cyp-13A5 Putative cytochrome P450 CYP13A5, Caenorhabditis elegans [Q27514]

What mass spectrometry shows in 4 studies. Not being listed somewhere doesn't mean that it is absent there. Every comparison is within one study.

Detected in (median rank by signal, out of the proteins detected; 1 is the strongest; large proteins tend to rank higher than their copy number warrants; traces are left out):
* young adult  no. 3300 of 4900 (1 study)

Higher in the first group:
* glo-1(zu391) mutant vs wild type — intestine dissected from single adult Caenorhabditis elegans — quantified only in glo-1 mutant (n=6)
* day 6 vs day 0, wild type — insoluble protein aggregates from Caenorhabditis elegans — quantified only in wt D6 (n=3)
* tif-1A RNAi vs control RNAi at adult day 12 — whole adult Caenorhabditis elegans worms fed E. coli HT115 — 2× (n=5)